# PF3D7_1010400 (MORN repeat protein, putative), Plasmodium falciparum [Q8IJU1]

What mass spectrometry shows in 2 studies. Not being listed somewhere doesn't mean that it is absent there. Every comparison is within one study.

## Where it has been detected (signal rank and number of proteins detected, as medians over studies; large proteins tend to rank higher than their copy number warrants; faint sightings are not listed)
- stage V gametocytes — rank 1300 of 2300 (1 study)
- cultured cells — rank 2700 of 4200 (1 study)

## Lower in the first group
- GID2 knockout vs wild type, in Plasmodium falciparum parasites in cultured human red blood cells, whole cell lysate: 3.1-fold (n=5)
- DPL deletion vs wild type, day 6, in Plasmodium falciparum IGP2 gametocytes in cultured human red blood cells: 8.2-fold (n=4)
- DPL deletion vs wild type, day 9, in Plasmodium falciparum IGP2 gametocytes in cultured human red blood cells: 9.5-fold (n=4)
- DPL deletion vs wild type, day 12, in Plasmodium falciparum IGP2 gametocytes in cultured human red blood cells: 12-fold (n=4)